== Escherichia coli 7alpha-hydroxysteroid dehydrogenase (hdhA) ==

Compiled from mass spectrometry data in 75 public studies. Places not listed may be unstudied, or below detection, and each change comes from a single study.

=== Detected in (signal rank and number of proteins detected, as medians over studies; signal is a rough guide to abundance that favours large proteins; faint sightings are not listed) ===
cultured cells (Escherichia coli with Escherichia phage hildybeyeler) — rank 370 of 2400 (1 study)
cultured cells (Escherichia coli with Eggerthella lenta) — rank 290 of 1300 (1 study)
bdelloplasts (Escherichia coli with Bdellovibrio bacteriovorus) — rank 280 of 670 (1 study)
cultured cells — rank 510 of 1700 (64 studies, middle half 370 to 610)
biofilm — rank 690 of 2100 (2 studies, 370 to 1000)
cultured cells (Escherichia coli with Piromyces finnis) — rank 910 of 1600 (1 study)
cultured cells (Escherichia coli with Escherichia virus T7) — rank 1200 of 2700 (1 study)

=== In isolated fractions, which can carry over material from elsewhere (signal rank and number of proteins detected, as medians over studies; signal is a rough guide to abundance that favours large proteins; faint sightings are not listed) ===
cultured cells, cell surface — rank 170 of 700 (1 study)
cultured cells, Tris-soluble fraction — rank 220 of 830 (1 study)
cultured cells, soluble fraction — rank 380 of 2100 (1 study)
culture medium (Escherichia phage lambda with Escherichia coli) — rank 390 of 1500 (1 study)
cultured cells, insoluble fraction — rank 470 of 2000 (2 studies, 420 to 520)
cultured cells, soluble high molecular weight fraction — rank 500 of 1800 (1 study)

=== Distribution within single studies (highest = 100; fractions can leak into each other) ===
fractions of cultured cells: Tris-soluble fraction 100

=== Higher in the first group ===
editing-deficient IleRS vs wild-type IleRS, both with clpB deletion and norvaline added, in Escherichia coli K-12 cells: 1.9x (n=4)
norvaline added vs no addition, editing-deficient IleRS with clpB deletion, in Escherichia coli K-12 cells: 1.6x (n=4)
fur deletion vs wild type, anaerobic growth, in uropathogenic Escherichia coli CFT073 cells grown in MOPS glucose minimal medium: 1.5x (n=3)
rpoB H526Y mutant vs wild type, in Escherichia coli MG1655 cultures grown to mid-log phase: 1.8x (n=3)
early stationary phase vs exponential phase, in Escherichia coli K-12 DH5α cells grown in M9LB medium: 1.4x (n=3)
nitroxoline-resistant mutant M1 vs wild type, in Escherichia coli ATCC 25922 grown to early stationary phase in Mueller-Hinton broth: 6.7x (n=4)
nitroxoline-resistant mutant M10 vs wild type, in Escherichia coli ATCC 25922 grown to early stationary phase in Mueller-Hinton broth: 2.1x (n=4)
K4M* strain vs K4e parental strain, in engineered formatotrophic Escherichia coli K4 strains: 2.1x (n=3)
evolved K4Me1 vs K4e parental strain, in engineered formatotrophic Escherichia coli K4 strains: 2.6x (n=3)
evolved K4Me2 vs K4e parental strain, in engineered formatotrophic Escherichia coli K4 strains: 2.6x (n=3)
argR deletion vs wild type, both in glucose, in Escherichia coli BW25113 cells grown in M9 minimal medium: 1.6x (n=3)
argR deletion vs wild type, both in glucose plus L-arginine, in Escherichia coli BW25113 cells grown in M9 minimal medium: 2x (n=3)
argR deletion vs wild type, both in glucose plus casamino acids, in Escherichia coli BW25113 cells grown in M9 minimal medium: 2.3x (n=3)
stationary phase (22 h) vs exponential phase (3 h), in Escherichia coli BLR(DE3) cells grown in Luria Bertani broth: 3x (n=5)
EPEC-1 TirAA infection (2 h) vs uninfected, in human SNU-C5 colorectal cancer cells: 33x (n=2)

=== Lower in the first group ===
dnaKJ deletion vs wild type, in Escherichia coli MG1655 cells grown in LB: 1.7x (n=2)
periplasmic hGH production (DsbA signal peptide) vs empty vector, in Escherichia coli W3110 Δrha cells carrying a rhamnose-inducible expression vector, grown in LB: 2.4x (n=3)
periplasmic hGH production (Hbp signal peptide) vs empty vector, in Escherichia coli W3110 Δrha cells carrying a rhamnose-inducible expression vector, grown in LB: 3.8x (n=3)
periplasmic hGH production (OmpA signal peptide) vs empty vector, in Escherichia coli W3110 Δrha cells carrying a rhamnose-inducible expression vector, grown in LB: 2.4x (n=3)
90 min outgrowth vs stationary phase (0 min), in Escherichia coli K-12 cells growing in LB: 3.2x (n=2)
miaA deletion vs wild type, in extraintestinal pathogenic Escherichia coli strain UTI89 grown in LB to mid-log phase: 1.6x (n=3)
sdsR deletion vs wild type, in Escherichia coli K-12 MG1655 cells grown in Gutnick minimal medium and nitrogen-starved for 24 h: 1.4x (n=3)
hfq deletion vs wild type, in Escherichia coli K-12 MG1655 cells grown in Gutnick minimal medium and nitrogen-starved for 24 h: 2.4x (n=3)
reduced CM-AMP1 (sub-lethal) vs untreated, in Escherichia coli K-12 cultures: 1.6x (n=5)
lon E240K suppressor vs rnpA49 parent, both at 30 C, in Escherichia coli K-12 MG1655 cultures: 2.2x (n=2)
lon E240K suppressor vs rnpA49 parent, both at 40 C, in Escherichia coli K-12 MG1655 cultures: 1.4x (n=2)
tusA deletion vs wild type, in Escherichia coli BW25113 cells grown anaerobically in LB with nitrate: 2x (n=3)
corramycin (0.125x MIC) vs DMSO, in Escherichia coli ATCC 25922 cells grown in LB to early stationary phase: 1.6x (n=4)
tolC ybjP double deletion vs wild type, exponential phase, in Escherichia coli BW25113 cells grown in Mueller Hinton broth, exponential phase: 3x (n=3)
tolC ybjP double deletion vs wild type, stationary phase, in Escherichia coli BW25113 cells grown in Mueller Hinton broth, stationary phase: 2x (n=3)

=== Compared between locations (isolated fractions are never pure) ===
Tris/Triton X-100-soluble fraction vs Tris-soluble fraction, in Escherichia coli K-12 MG1655 cells grown in LB to early stationary phase: quantified only in Tris-soluble (n=3)